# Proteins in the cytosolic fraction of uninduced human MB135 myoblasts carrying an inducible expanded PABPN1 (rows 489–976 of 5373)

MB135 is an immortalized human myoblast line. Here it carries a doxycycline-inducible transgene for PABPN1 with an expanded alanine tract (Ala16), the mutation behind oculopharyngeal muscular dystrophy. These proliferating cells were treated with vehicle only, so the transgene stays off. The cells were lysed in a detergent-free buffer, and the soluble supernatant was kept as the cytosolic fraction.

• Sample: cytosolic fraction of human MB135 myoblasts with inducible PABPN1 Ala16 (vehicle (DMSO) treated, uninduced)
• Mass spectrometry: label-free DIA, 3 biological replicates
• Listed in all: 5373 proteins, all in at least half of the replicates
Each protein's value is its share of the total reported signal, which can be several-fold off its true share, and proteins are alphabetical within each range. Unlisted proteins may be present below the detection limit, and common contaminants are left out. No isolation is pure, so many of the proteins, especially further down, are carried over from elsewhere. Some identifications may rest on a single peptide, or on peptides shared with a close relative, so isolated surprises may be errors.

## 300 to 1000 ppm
ATP-citrate synthase (ACLY); Aconitate hydratase, mitochondrial (ACO2); Aflatoxin B1 aldehyde reductase member 2 (AKR7A2); Acidic leucine-rich nuclear phosphoprotein 32 family member B (ANP32B); AP-2 complex subunit alpha-1 (AP2A1); DNA repair nuclease/redox regulator APEX1 (APEX1); Rho GTPase-activating protein 1 (ARHGAP1); Bifunctional purine biosynthesis protein ATIC (ATIC); ATP synthase F(1) complex subunit gamma, mitochondrial (ATP5F1C); Brain acid soluble protein 1 (BASP1); Cell division control protein 42 homolog (CDC42).
Cyclin-dependent kinase inhibitor 2A (CDKN2A); Serine/threonine-protein phosphatase CPPED1 (CPPED1); Exportin-2 (CSE1L); Cystatin-B (CSTB); Aspartate--tRNA ligase, cytoplasmic (DARS1); Dihydrolipoyllysine-residue succinyltransferase component of 2-oxoglutarate dehydrogenase complex, mitochondrial (DLST); Destrin (DSTN); Cytoplasmic dynein 1 light intermediate chain 1 (DYNC1LI1); Cytoplasmic dynein 1 light intermediate chain 2 (DYNC1LI2); EH domain-containing protein 4 (EHD4); Eukaryotic translation initiation factor 3 subunit G (EIF3G).
Eukaryotic translation initiation factor 3 subunit L (EIF3L); Eukaryotic initiation factor 4A-II (EIF4A2); Elongator complex protein 3 (ELP3); Emerin (EMD); Gamma-enolase (ENO2); Endoplasmic reticulum resident protein 29 (ERP29); Extended synaptotagmin-2 (ESYT2); Fumarate hydratase, mitochondrial (FH); Four and a half LIM domains protein 2 (FHL2); Peptidyl-prolyl cis-trans isomerase FKBP3 (FKBP3); Far upstream element-binding protein 1 (FUBP1).
Gamma-aminobutyric acid receptor-associated protein-like 2 (GABARAPL2); Glutaredoxin-1 (GLRX); Glutaminase kidney isoform, mitochondrial (GLS); Guanine nucleotide-binding protein-like 1 (GNL1); 3-hydroxyisobutyrate dehydrogenase, mitochondrial (HIBADH); HLA class I histocompatibility antigen, A alpha chain (HLA-A); Hypoxia up-regulated protein 1 (HYOU1); Isoleucine--tRNA ligase, cytoplasmic (IARS1); Interleukin enhancer-binding factor 3 (ILF3); Scaffold protein ILK (ILK); Integrin alpha-V (ITGAV).
Kinesin light chain 1 (KLC1); Myosin-3 (MYH3/MYH7/MYH9/…); Neural cell adhesion molecule 1 (NCAM1); Nucleobindin-2 (NUCB2); Proliferation-associated protein 2G4 (PA2G4); Bifunctional phosphoribosylaminoimidazole carboxylase/phosphoribosylaminoimidazole succinocarboxamide synthetase (PAICS); Programmed cell death 6-interacting protein (PDCD6IP); PDZ and LIM domain protein 4 (PDLIM4); ATP-dependent 6-phosphofructokinase, liver type (PFKL/PFKP); Putative phospholipase B-like 2 (PLBD2); Inorganic pyrophosphatase 2, mitochondrial (PPA2).
Protein arginine N-methyltransferase 1 (PRMT1); Proteasome subunit alpha type-1 (PSMA1); Proteasome subunit alpha type-3 (PSMA3); Proteasome subunit alpha type-6 (PSMA6); Proteasome subunit beta type-6 (PSMB6); 26S proteasome regulatory subunit 10B (PSMC6); Proteasome activator complex subunit 2 (PSME2); Rho-associated protein kinase 1 (ROCK1); Large ribosomal subunit protein eL43 (RPL37A); Protein transport protein Sec23A (SEC23A); Protein transport protein Sec24C (SEC24C).
Protein SET (SET); Amino acid transporter heavy chain SLC3A2 (SLC3A2); Sp110 nuclear body protein (SP110); Serine/arginine-rich splicing factor 2 (SRSF2); Stomatin-like protein 2, mitochondrial (STOML2); Synaptophysin-like protein 1 (SYPL1); AP-4 complex accessory subunit Tepsin (TEPSIN); Transferrin receptor protein 1 (TFRC); Transmembrane protein 43 (TMEM43); 182 kDa tankyrase-1-binding protein (TNKS1BP1); Transportin-1 (TNPO1).
Tensin-3 (TNS3); TP53-binding protein 1 (TP53BP1); Tumor protein D54 (TPD52L2); Thioredoxin domain-containing protein 12 (TXNDC12); Ubiquitin-conjugating enzyme E2 L3 (UBE2L3); UDP-glucose:glycoprotein glucosyltransferase 1 (UGGT1); Vesicle-associated membrane protein 5 (VAMP5); Vesicle-associated membrane protein-associated protein A (VAPA); Valine--tRNA ligase (VARS1); Non-selective voltage-gated ion channel VDAC2 (VDAC2); Vacuolar protein sorting-associated protein 26A (VPS26A).
Exportin-1 (XPO1); Y-box-binding protein 3 (YBX3/YBX1).

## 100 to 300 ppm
Alanine--tRNA ligase, cytoplasmic (AARS1); ATP-binding cassette sub-family E member 1 (ABCE1); Putative protein-lysine deacylase ABHD14B (ABHD14B); Medium-chain specific acyl-CoA dehydrogenase, mitochondrial (ACADM); Very long-chain specific acyl-CoA dehydrogenase, mitochondrial (ACADVL); Acetyl-CoA acetyltransferase, mitochondrial (ACAT1); Low molecular weight phosphotyrosine protein phosphatase (ACP1); Long-chain-fatty-acid--CoA ligase 1 (ACSL1); Long-chain-fatty-acid--CoA ligase 4 (ACSL4/ACSL3); Beta-actin-like protein 2 (ACTBL2); Beta-centractin (ACTR1B/ACTR1A); 2-aminoethanethiol dioxygenase (ADO); Mitochondrial inner membrane m-AAA protease component AFG3L2 (AFG3L2); Alkyldihydroxyacetonephosphate synthase, peroxisomal (AGPS); Protein AHNAK2 (AHNAK2).
Activator of 90 kDa heat shock protein ATPase homolog 1 (AHSA1); AH receptor-interacting protein (AIP); Aldo-keto reductase family 1 member C3 (AKR1C3); Aldehyde dehydrogenase family 16 member A1 (ALDH16A1); Delta-1-pyrroline-5-carboxylate synthase (ALDH18A1); Aldehyde dehydrogenase X, mitochondrial (ALDH1B1); Alpha-aminoadipic semialdehyde dehydrogenase (ALDH7A1); 4-trimethylaminobutyraldehyde dehydrogenase (ALDH9A1); Fructose-bisphosphate aldolase C (ALDOC); Rabankyrin-5 (ANKFY1); Anthrax toxin receptor 1 (ANTXR1); Annexin A11 (ANXA11); Annexin A4 (ANXA4); Annexin A7 (ANXA7); AP-2 complex subunit alpha-2 (AP2A2/AP2A1).
AP-2 complex subunit mu (AP2M1); Acylamino-acid-releasing enzyme (APEH); Adipocyte plasma membrane-associated protein (APMAP); Coatomer subunit delta (ARCN1); ADP-ribosylation factor 5 (ARF5); ADP-ribosylation factor 6 (ARF6); ADP-ribosylation factor GTPase-activating protein 2 (ARFGAP2); Actin-related protein 2/3 complex subunit 1A (ARPC1A); Actin-related protein 2/3 complex subunit 1B (ARPC1B); Acid ceramidase (ASAH1); Argininosuccinate synthase (ASS1); V-type proton ATPase catalytic subunit A (ATP6V1A); V-type proton ATPase subunit B, brain isoform (ATP6V1B2); Beta-2-microglobulin (B2M); Apoptosis regulator BAX (BAX).
Dehydrogenase/reductase SDR family member 6 (BDH2); Myc box-dependent-interacting protein 1 (BIN1); Biliverdin reductase A (BLVRA); Flavin reductase (NADPH) (BLVRB); Mitotic checkpoint protein BUB3 (BUB3); Complement component 1 Q subcomponent-binding protein, mitochondrial (C1QBP); Calcyclin-binding protein (CACYBP); Adenylyl cyclase-associated protein 2 (CAP2); Calpain-1 catalytic subunit (CAPN1); Calcium-regulated heat-stable protein 1 (CARHSP1); Calpastatin (CAST); Catalase (CAT); Carbonyl reductase [NADPH] 1 (CBR1); Carbonyl reductase [NADPH] 3 (CBR3/CBR1); T-complex protein 1 subunit zeta-2 (CCT6B).
Cyclin-dependent kinase 1 (CDK1); Charged multivesicular body protein 4b (CHMP4B); Clathrin light chain B (CLTB); CCHC-type zinc finger nucleic acid binding protein (CNBP); Cytosolic non-specific dipeptidase (CNDP2); Calponin-2 (CNN2); Procollagen galactosyltransferase 1 (COLGALT1); Catechol O-methyltransferase (COMT); Coatomer subunit beta' (COPB2); Coatomer subunit epsilon (COPE); Coatomer subunit gamma-1 (COPG1); Cytochrome c oxidase subunit 5B, mitochondrial (COX5B); Copine-1 (CPNE1); Crk-like protein (CRKL); Catenin alpha-1 (CTNNA1).
Catenin delta-1 (CTNND1); Procathepsin L (CTSL); Src substrate cortactin (CTTN); Cytochrome b5 type B (CYB5B); Cytoplasmic FMR1-interacting protein 1 (CYFIP1/CYFIP2); Dolichyl-diphosphooligosaccharide--protein glycosyltransferase subunit DAD1 (DAD1); Drebrin-like protein (DBNL); m7GpppX diphosphatase (DCPS); Dynactin subunit 1 (DCTN1); Dynactin subunit 3 (DCTN3); N(G),N(G)-dimethylarginine dimethylaminohydrolase 1 (DDAH1); DNA damage-binding protein 1 (DDB1); D-dopachrome decarboxylase (DDT); Probable ATP-dependent RNA helicase DDX17 (DDX17); 2,4-dienoyl-CoA reductase [(3E)-enoyl-CoA-producing], mitochondrial (DECR1).
ATP-dependent RNA helicase A (DHX9); Dihydrolipoyl dehydrogenase, mitochondrial (DLD); Dynamin-2 (DNM2/DNM1); Dolichol-phosphate mannosyltransferase subunit 1 (DPM1); Dipeptidyl peptidase 2 (DPP7); Dihydropyrimidinase-related protein 3 (DPYSL3/DPYSL2); Dr1-associated corepressor (DRAP1); Dystonin (DST); Cytoplasmic dynein 1 intermediate chain 2 (DYNC1I2); Dynein light chain 1, cytoplasmic (DYNLL1/DYNLL2); Delta(3,5)-Delta(2,4)-dienoyl-CoA isomerase, mitochondrial (ECH1); Enoyl-CoA hydratase, mitochondrial (ECHS1); Endothelial differentiation-related factor 1 (EDF1); Eukaryotic translation initiation factor 1A, X-chromosomal (EIF1AX); Interferon-induced, double-stranded RNA-activated protein kinase (EIF2AK2).
Eukaryotic translation initiation factor 2 subunit 1 (EIF2S1); Eukaryotic translation initiation factor 2 subunit 3 (EIF2S3); Eukaryotic translation initiation factor 3 subunit A (EIF3A); Eukaryotic translation initiation factor 3 subunit B (EIF3B); Eukaryotic translation initiation factor 3 subunit C (EIF3C); Eukaryotic translation initiation factor 3 subunit D (EIF3D); Eukaryotic translation initiation factor 3 subunit E (EIF3E); Eukaryotic translation initiation factor 3 subunit F (EIF3F); Eukaryotic translation initiation factor 3 subunit I (EIF3I); Eukaryotic translation initiation factor 4 gamma 1 (EIF4G1); Eukaryotic translation initiation factor 4 gamma 2 (EIF4G2); Eukaryotic translation initiation factor 5B (EIF5B); Eukaryotic translation initiation factor 6 (EIF6); Elongin-B (ELOB); ER membrane protein complex subunit 1 (EMC1).
Mammalian ependymin-related protein 1 (EPDR1); Ephrin type-A receptor 2 (EPHA2/EPHB3); Epidermal growth factor receptor kinase substrate 8 (EPS8); ERO1-like protein alpha (ERO1A); Endoplasmic reticulum resident protein 44 (ERP44); Extended synaptotagmin-1 (ESYT1); Electron transfer flavoprotein subunit alpha, mitochondrial (ETFA); Persulfide dioxygenase ETHE1, mitochondrial (ETHE1); Coagulation factor XIII A chain (F13A1); Protein FAM162A (FAM162A); Phenylalanine--tRNA ligase beta subunit (FARSB); Fatty acid synthase (FASN); Farnesyl pyrophosphate synthase (FDPS); Fermitin family homolog 2 (FERMT2); Fermitin family homolog 3 (FERMT3).
Mitochondrial fission 1 protein (FIS1); Peptidyl-prolyl cis-trans isomerase FKBP2 (FKBP2); Peptidyl-prolyl cis-trans isomerase FKBP9 (FKBP9); Protein flightless-1 homolog (FLII); Fibronectin (FN1); Ferritin heavy chain (FTH1); Ras GTPase-activating protein-binding protein 1 (G3BP1); Glucose-6-phosphate 1-dehydrogenase (G6PD); Galactokinase (GALK1); Polypeptide N-acetylgalactosaminyltransferase 2 (GALNT2); Glycine--tRNA ligase (GARS1); Trifunctional purine biosynthetic protein adenosine-3 (GART); Stalled ribosome sensor GCN1 (GCN1); ATPase GET3 (GET3); Glutathione hydrolase 5 proenzyme (GGT5).
Beta-galactosidase (GLB1); Guanine nucleotide-binding protein subunit alpha-11 (GNA11/GNAQ); Guanine nucleotide-binding protein G(i) subunit alpha-2 (GNAI2); Guanine nucleotide-binding protein G(s) subunit alpha isoforms short (GNAS); Aspartate aminotransferase, cytoplasmic (GOT1); Golgi pH regulator A (GPR89A/GPR89B); Probable glutathione peroxidase 8 (GPX8); GrpE protein homolog 1, mitochondrial (GRPEL1); Eukaryotic peptide chain release factor GTP-binding subunit ERF3A (GSPT1/GSPT2); Glutathione synthetase (GSS); Glutathione S-transferase kappa 1 (GSTK1); Glycogen [starch] synthase, muscle (GYS1); Histone H3-7 (H3-7); Very-long-chain (3R)-3-hydroxyacyl-CoA dehydratase 3 (HACD3); Hydroxyacyl-coenzyme A dehydrogenase, mitochondrial (HADH).
Trifunctional enzyme subunit alpha, mitochondrial (HADHA); Histidine--tRNA ligase, mitochondrial (HARS2); Host cell factor 2 (HCFC2); Vigilin (HDLBP); Hexokinase-1 (HK1); HLA class I histocompatibility antigen, alpha chain G (HLA-G); Hydroxymethylglutaryl-CoA lyase, mitochondrial (HMGCL); Heterogeneous nuclear ribonucleoprotein A1 (HNRNPA1); Heterogeneous nuclear ribonucleoprotein M (HNRNPM); Hypoxanthine-guanine phosphoribosyltransferase (HPRT1); 3-hydroxyacyl-CoA dehydrogenase type-2 (HSD17B10); Very-long-chain 3-oxoacyl-CoA reductase (HSD17B12); Heat shock 70 kDa protein 6 (HSPA6); Heat shock protein 105 kDa (HSPH1); E3 ubiquitin-protein ligase HUWE1 (HUWE1).
Isocitrate dehydrogenase [NAD] subunit alpha, mitochondrial (IDH3A); Gamma-interferon-inducible protein 16 (IFI16); Interleukin enhancer-binding factor 2 (ILF2); Integrator complex subunit 2 (INTS2); Importin-7 (IPO7); Integrin alpha-3 (ITGA3); Isovaleryl-CoA dehydrogenase, mitochondrial (IVD); Jupiter microtubule associated homolog 2 (JPT2); Kinesin-like protein KIF13B (KIF13B); Kinesin-1 heavy chain (KIF5B); Kinesin heavy chain isoform 5C (KIF5C/KIF5B); Cytosol aminopeptidase (LAP3); Galectin-3 (LGALS3); Galectin-3-binding protein (LGALS3BP); LIM and senescent cell antigen-like-containing domain protein 1 (LIMS1).
Protein ERGIC-53 (LMAN1); LIM and cysteine-rich domains protein 1 (LMCD1); Lipoma-preferred partner (LPP); Leupaxin (LPXN); Leukotriene A-4 hydrolase (LTA4H); Acyl-protein thioesterase 1 (LYPLA1); Microtubule-actin cross-linking factor 1, isoforms 1/2/3/4/5 (MACF1); Protein mago nashi homolog (MAGOH/MAGOHB); Mesencephalic astrocyte-derived neurotrophic factor (MANF); Mitogen-activated protein kinase 1 (MAPK1); Microtubule-associated protein RP/EB family member 1 (MAPRE1); Methionine--tRNA ligase, cytoplasmic (MARS1); S-adenosylmethionine synthase isoform type-2 (MAT2A); Methionine adenosyltransferase 2 subunit beta (MAT2B); DNA replication licensing factor MCM2 (MCM2).
DNA replication licensing factor MCM5 (MCM5); DNA replication licensing factor MCM7 (MCM7); Malignant T-cell-amplified sequence 1 (MCTS1); 7SK snRNA methylphosphate capping enzyme (MEPCE); Monoglyceride lipase (MGLL); [F-actin]-monooxygenase MICAL1 (MICAL1); Malectin (MLEC); MOB kinase activator 1B (MOB1B/MOB1A); Mannosyl-oligosaccharide glucosidase (MOGS); Mannose-P-dolichol utilization defect 1 protein (MPDU1); Mannose-6-phosphate isomerase (MPI); S-methyl-5'-thioadenosine phosphorylase (MTAP); Protein LYRIC (MTDH); Phosphatidylinositol-3,5-bisphosphate 3-phosphatase MTMR6 (MTMR6); Myeloid-associated differentiation marker (MYADM).
Myeloid-derived growth factor (MYDGF); Unconventional myosin-Ie (MYO1E); Myopalladin (MYPN/PALLD); Nicotinamide phosphoribosyltransferase (NAMPT); Nucleosome assembly protein 1-like 4 (NAP1L4); Asparagine--tRNA ligase, cytoplasmic (NARS1); Nuclear autoantigenic sperm protein (NASP); Nck-associated protein 1 (NCKAP1); BOS complex subunit NCLN (NCLN); Protein NDRG1 (NDRG1); Cytochrome c oxidase subunit NDUFA4 (NDUFA4); NADH dehydrogenase [ubiquinone] flavoprotein 2, mitochondrial (NDUFV2); Nestin (NES); NHL repeat-containing protein 2 (NHLRC2); Non-POU domain-containing octamer-binding protein (NONO).
Nucleophosmin (NPM1); Sterol-4-alpha-carboxylate 3-dehydrogenase, decarboxylating (NSDHL); NSFL1 cofactor p47 (NSFL1C); Nuclear migration protein nudC (NUDC); ADP-sugar pyrophosphatase (NUDT5); Nuclear transport factor 2 (NUTF2); 2-oxoglutarate dehydrogenase complex component E1 (OGDH); Oligosaccharyltransferase complex subunit OSTC (OSTC); Serine/threonine-protein kinase OSR1 (OXSR1); Prolyl 4-hydroxylase subunit alpha-2 (P4HA2); Platelet-activating factor acetylhydrolase IB subunit beta (PAFAH1B1); Bifunctional 3'-phosphoadenosine 5'-phosphosulfate synthase 1 (PAPSS1); Protein-L-isoaspartate(D-aspartate) O-methyltransferase (PCMT1); Prenylcysteine oxidase 1 (PCYOX1); 28 kDa heat- and acid-stable phosphoprotein (PDAP1).
Programmed cell death protein 5 (PDCD5); Programmed cell death protein 6 (PDCD6); Pyruvate dehydrogenase E1 component subunit alpha, somatic form, mitochondrial (PDHA1); Pyruvate dehydrogenase E1 component subunit beta, mitochondrial (PDHB); PDZ and LIM domain protein 5 (PDLIM5); PDZ and LIM domain protein 7 (PDLIM7); Prefoldin subunit 1 (PFDN1); 6-phosphogluconolactonase (PGLS); Phosphopentomutase (PGM2); Membrane-associated progesterone receptor component 2 (PGRMC2); Inorganic pyrophosphatase (PPA1); Liprin-beta-1 (PPFIBP1); Serine/threonine-protein phosphatase PP1-beta catalytic subunit (PPP1CB); Serine/threonine-protein phosphatase PP1-gamma catalytic subunit (PPP1CC/PPP1CA/PPP1CB); Protein phosphatase 1 regulatory subunit 14B (PPP1R14B).
Palmitoyl-protein thioesterase 1 (PPT1); Prolyl endopeptidase (PREP); cAMP-dependent protein kinase type I-alpha regulatory subunit (PRKAR1A); cAMP-dependent protein kinase type II-alpha regulatory subunit (PRKAR2A); DNA-dependent protein kinase catalytic subunit (PRKDC); Protein arginine N-methyltransferase 5 (PRMT5); Ribose-phosphate pyrophosphokinase 2 (PRPS2/PRPS1); Proteasome subunit alpha type-2 (PSMA2); Proteasome subunit alpha type-4 (PSMA4); Proteasome subunit alpha type-5 (PSMA5); Proteasome subunit beta type-2 (PSMB2); Proteasome subunit beta type-4 (PSMB4); Proteasome subunit beta type-5 (PSMB5); 26S proteasome regulatory subunit 4 (PSMC1); 26S proteasome regulatory subunit 7 (PSMC2).
26S proteasome regulatory subunit 6A (PSMC3); 26S proteasome regulatory subunit 6B (PSMC4); 26S proteasome regulatory subunit 8 (PSMC5/AFG2A); 26S proteasome non-ATPase regulatory subunit 11 (PSMD11); 26S proteasome non-ATPase regulatory subunit 13 (PSMD13); 26S proteasome non-ATPase regulatory subunit 7 (PSMD7); 26S proteasome non-ATPase regulatory subunit 9 (PSMD9); Prostaglandin E synthase 3 (PTGES3); Poly(U)-binding-splicing factor PUF60 (PUF60); Paxillin (PXN); Glycogen phosphorylase, brain form (PYGB); Glycogen phosphorylase, liver form (PYGL); Glutamine--tRNA ligase (QARS1); KH domain-containing RNA-binding protein QKI (QKI); Ras-related protein Rab-10 (RAB10).
Ras-related protein Rab-14 (RAB14); Ras-related protein Rab-2A (RAB2A/RAB2B); Ras-related protein Rab-5B (RAB5B); Ras-related protein Rab-8A (RAB8A/RAB1A/RAB8B/…); UV excision repair protein RAD23 homolog A (RAD23A/RAD23B); Ran-specific GTPase-activating protein (RANBP1); Rap1 GTPase-GDP dissociation stimulator 1 (RAP1GDS1); Reticulocalbin-3 (RCN3); Receptor expression-enhancing protein 5 (REEP5); Aminopeptidase B (RNPEP); Large ribosomal subunit protein uL16 (RPL10); Large ribosomal subunit protein uL1 (RPL10A); Small ribosomal subunit protein uS19 (RPS15); Small ribosomal subunit protein eS24 (RPS24); Small ribosomal subunit protein eS26 (RPS26).
Small ribosomal subunit protein eS27 (RPS27); RuvB-like 1 (RUVBL1); RuvB-like 2 (RUVBL2); Protein S100-A4 (S100A4); Protein S100-A6 (S100A6); Small COPII coat GTPase SAR1A (SAR1A/SAR1B); Serine--tRNA ligase, cytoplasmic (SARS1); Ribosome maturation protein SBDS (SBDS); Sec1 family domain-containing protein 1 (SCFD1); Succinate dehydrogenase [ubiquinone] flavoprotein subunit, mitochondrial (SDHA); Protein transport protein Sec61 subunit beta (SEC61B); Splicing factor 1 (SF1); Splicing factor, proline- and glutamine-rich (SFPQ); Sideroflexin-1 (SFXN1); Adapter SH3BGRL (SH3BGRL).
S-phase kinase-associated protein 1 (SKP1); Mitochondrial 2-oxoglutarate/malate carrier protein (SLC25A11); ADP/ATP translocase 1 (SLC25A4/SLC25A6); ADP/ATP translocase 3 (SLC25A6); Large neutral amino acids transporter small subunit 1 (SLC7A5); U1 small nuclear ribonucleoprotein 70 kDa (SNRNP70); Small nuclear ribonucleoprotein-associated proteins B and B' (SNRPB); Small nuclear ribonucleoprotein Sm D2 (SNRPD2); Small nuclear ribonucleoprotein E (SNRPE); Sorting nexin-3 (SNX3); Signal peptidase complex subunit 2 (SPCS2); Signal peptidase complex subunit 3 (SPCS3); Sorcin (SRI); Spermidine synthase (SRM); Signal recognition particle 14 kDa protein (SRP14).
Signal recognition particle 9 kDa protein (SRP9); Serine/arginine-rich splicing factor 1 (SRSF1); Lupus La protein (SSB); Translocon-associated protein subunit gamma (SSR3); Hsc70-interacting protein (ST13); Signal transducer and activator of transcription 1-alpha/beta (STAT1); Signal transducer and activator of transcription 2 (STAT2); Serine-threonine kinase receptor-associated protein (STRAP); Striatin (STRN); Syntaxin-12 (STX12); Succinate--CoA ligase [ADP/GDP-forming] subunit alpha, mitochondrial (SUCLG1); FACT complex subunit SPT16 (SUPT16H); Tapasin (TAPBP); Threonine--tRNA ligase 1, cytoplasmic (TARS1); Tubulin-specific chaperone A (TBCA).
Tubulin-folding cofactor B (TBCB); Transcription elongation factor A protein-like 3 (TCEAL3); Very-long-chain enoyl-CoA reductase (TECR); Transmembrane emp24 domain-containing protein 10 (TMED10); Transmembrane emp24 domain-containing protein 9 (TMED9); Transmembrane protein 205 (TMEM205); Lamina-associated polypeptide 2, isoform alpha (TMPO); Protein O-mannosyl-transferase TMTC3 (TMTC3); Protein disulfide-isomerase TMX3 (TMX3); Tensin-2 (TNS2/TNS3/TNS1); TOM1-like protein 2 (TOM1L2); Tropomyosin alpha-1 chain (TPM1); Translationally-controlled tumor protein (TPT1); Tubulin alpha-3C chain (TUBA3C/TUBA3D/TUBA3E); Tubulin beta-2A chain (TUBB2A).
Thioredoxin domain-containing protein 17 (TXNDC17); Thioredoxin reductase 1, cytoplasmic (TXNRD1); Splicing factor U2AF 65 kDa subunit (U2AF2); SUMO-conjugating enzyme UBC9 (UBE2I); Ubiquitin-conjugating enzyme E2 K (UBE2K); NEDD8-conjugating enzyme Ubc12 (UBE2M); Ubiquitin-conjugating enzyme E2 variant 1 (UBE2V1/UBE2V2); Ubiquitin-conjugating enzyme E2 variant 2 (UBE2V2); Ubiquilin-4 (UBQLN4/UBQLN1); Ubiquitin recognition factor in ER-associated degradation protein 1 (UFD1); Ubiquitin-fold modifier 1 (UFM1); Protein unc-45 homolog A (UNC45A); Cytochrome b-c1 complex subunit 1, mitochondrial (UQCRC1); Cytochrome b-c1 complex subunit 2, mitochondrial (UQCRC2); Cytochrome b-c1 complex subunit Rieske, mitochondrial (UQCRFS1).
General vesicular transport factor p115 (USO1); Ubiquitin carboxyl-terminal hydrolase 14 (USP14); Deubiquitinating protein VCPIP1 (VCPIP1); Vitamin K epoxide reductase complex subunit 1 (VKORC1); Vacuolar protein sorting-associated protein 35 (VPS35); Methylosome protein WDR77 (WDR77); Tyrosine--tRNA ligase, cytoplasmic (YARS1); Protein YIPF3 (YIPF3).